== Cbln3 (Cerebellin-3) in Mus musculus ==

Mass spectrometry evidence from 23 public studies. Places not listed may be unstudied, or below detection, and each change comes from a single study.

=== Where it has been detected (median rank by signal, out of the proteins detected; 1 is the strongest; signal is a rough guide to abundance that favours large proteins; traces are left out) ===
- cerebrospinal fluid — #490 of 1800 (5 studies, 320 to 760)
- cerebellum — #930 of 6000 (7 studies, 140 to 2900)
- cultured microglia — #2000 of 7000 (1 study)
- brain — #3900 of 7200 (6 studies, 2000 to 5900)

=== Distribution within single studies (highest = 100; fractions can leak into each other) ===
- cultured microglia 100

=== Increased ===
- brain of C57BL/6J mice; 4 weeks vs 1 week of age: quantified only in 4 weeks (n=9)
- cerebrospinal fluid of 3-month-old C57BL/6J mice; pexidartinib (PLX3397) microglia depletion vs untreated control: 2.3x (n=9)

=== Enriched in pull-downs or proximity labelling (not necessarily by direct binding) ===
- cerebellum homogenates of 5-week-old mice; photosensitizer compound 2 vs control compound: 6.5x (n=3)
- biotin-labeled proteins enriched from mouse cerebellum after in vivo photo-proximity labeling with GRID2 nanobody Nb381-DBF and labeling reagent 1; light irradiation (100 mA) vs no light: 5.3x (n=2)
- biotin-labeled proteins enriched from mouse cerebellum after in vivo photo-proximity labeling with GRID2 nanobody Nb381-DBF and labeling reagent 2; light irradiation (100 mA) vs no light: 7.5x (n=2)
- biotin-labeled proteins enriched from mouse cerebellum after in vivo photo-proximity labeling with GRID2 nanobody Nb381-DBF and labeling reagent 2; light irradiation (50 mA) vs 0 mA: 6.3x (n=2)
- biotin-labeled proteins enriched from mouse cerebellum after in vivo photo-proximity labeling with GRID2 nanobody Nb381-DBF and labeling reagent 3 (Hyd-PEG4-dBt); light irradiation (100 mA) vs no light: 7.5x (n=2); this study has 2 more such comparisons

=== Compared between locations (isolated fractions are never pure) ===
- Mus musculus synaptic membranes; cerebellum vs hippocampus, males: 8.8x higher (n=4)
- Mus musculus; cerebellum vs frontal cortex: quantified only in Cerebellum (n=8)
- Mus musculus; kidney vs brain: 7.9x lower (n=2)
- Mus musculus; liver vs brain: 5.7x lower (n=2)